# Gallus gallus ACSS2 – Propionate--CoA ligase

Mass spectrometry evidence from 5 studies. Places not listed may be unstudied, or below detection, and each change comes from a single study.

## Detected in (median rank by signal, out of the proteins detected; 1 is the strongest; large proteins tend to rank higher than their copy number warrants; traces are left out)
- bursa of Fabricius (Gallus gallus with Reticuloendotheliosis virus) | rank 510 of 5600 (1 study)
- midbrain | rank 3200 of 5800 (1 study)
- DT40 cells | rank 3400 of 6100 (1 study)
- brain | rank 3600 of 6300 (1 study)
- chondrogenic micromass culture | rank 3500 of 5900 (1 study)

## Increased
- day 6 vs day 1 of chondrogenic culture — chondrogenic micromass cultures from chicken embryonic limb bud chondroprogenitor cells — 1.5-fold (n=3)